**Ms4a4d (Membrane-spanning 4-domains subfamily A member 4D) in Mus musculus**

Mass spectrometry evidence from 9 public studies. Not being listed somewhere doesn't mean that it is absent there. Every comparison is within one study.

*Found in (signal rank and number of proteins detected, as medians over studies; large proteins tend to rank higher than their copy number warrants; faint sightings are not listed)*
• lung [rank 3200 of 7400 (4 studies, 1700 to 3900)]
• colon [rank 5000 of 8800 (1 study)]
• adipose tissue [rank 4400 of 6500 (1 study)]
• visceral adipose tissue [rank 5300 of 8700 (1 study)]
• subcutaneous adipose tissue [rank 5400 of 8700 (1 study)]
• testis [rank 5900 of 8400 (1 study)]

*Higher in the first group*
• pirfenidone vs vehicle in Nedd4-2 conditional knockout mice [lungs of adult mice with doxycycline-inducible Nedd4-2 deletion in lung epithelial cells and littermate controls]: 2.6× (n=8)

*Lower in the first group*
• bleomycin-induced fibrosis at day 28 vs healthy day 0 [lung tissue of mice]: 2.1× (n=4)